Title: Danio rerio asmt2 (Acetylserotonin O-methyltransferase)

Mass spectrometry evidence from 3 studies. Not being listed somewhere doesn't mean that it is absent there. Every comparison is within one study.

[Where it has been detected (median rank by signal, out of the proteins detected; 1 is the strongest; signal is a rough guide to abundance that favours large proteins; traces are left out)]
  PAC2 cells; #2000 of 6400 (1 study)
  ventricle; #3200 of 5000 (1 study)
  liver; #3200 of 5200 (1 study)
  atrium; #3500 of 5300 (1 study)

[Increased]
  day 14 (stationary phase) vs day 8 (exponential phase), in zebrafish PAC2 embryonic cell line cultured cells: 2.1× (n=4)
  day 28 (late stationary phase) vs day 4 (early exponential phase), in zebrafish PAC2 embryonic cell line cultured cells: 3.8× (n=3)
  day 18 (early stationary phase) vs day 7 (mid-exponential phase), in zebrafish PAC2 embryonic cell line cultured cells: 4.6× (n=3)